== MIP07141p (Sfp26Ac), Drosophila melanogaster ==

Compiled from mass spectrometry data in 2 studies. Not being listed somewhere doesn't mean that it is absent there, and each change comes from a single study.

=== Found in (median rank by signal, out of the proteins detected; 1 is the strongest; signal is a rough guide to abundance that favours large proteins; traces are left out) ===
  female reproductive tract: no. 310 of 1700 (1 study)
  male accessory gland: no. 620 of 1500 (1 study)

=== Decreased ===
  mating with iab-6cocu males vs mating with wild-type males — reproductive tract of adult mated female Drosophila melanogaster with ovaries removed — 3.3× (n=5)
  P. entomophila infection (6 h) vs uninfected — dissected guts of adult male Drosophila melanogaster — 2.5× (n=5)
  P. entomophila infection (16 h) vs uninfected — dissected guts of adult male Drosophila melanogaster — 2.7× (n=5)